## C4a (Complement C4-A) in Mus musculus

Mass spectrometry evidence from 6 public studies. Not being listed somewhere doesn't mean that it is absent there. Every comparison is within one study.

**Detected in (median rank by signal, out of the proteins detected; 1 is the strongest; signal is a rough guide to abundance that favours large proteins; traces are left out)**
- blood plasma — #500 of 930 (2 studies, 220 to 770)
- tendon — #1000 of 2300 (1 study)
- ML-1 cells — #2500 of 7100 (1 study)

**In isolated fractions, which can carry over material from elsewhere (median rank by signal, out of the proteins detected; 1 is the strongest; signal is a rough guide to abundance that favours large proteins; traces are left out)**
- blood serum, chylomicrons — #47 of 320 (1 study)
- blood serum, LDL — #100 of 400 (1 study)
- blood serum, VLDL — #160 of 960 (1 study)

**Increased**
- splenic CD23+ B cells from mice, purified and stimulated in vitro; TLR9 ligand added vs none, in wild-type B cells stimulated with anti-IgM and anti-CD40: 1.4-fold (n=4)
- splenic CD23+ B cells from mice, purified and stimulated in vitro; TLR9 ligand added vs none, in Rock1 knockout B cells stimulated with anti-IgM and anti-CD40: 1.4-fold (n=4)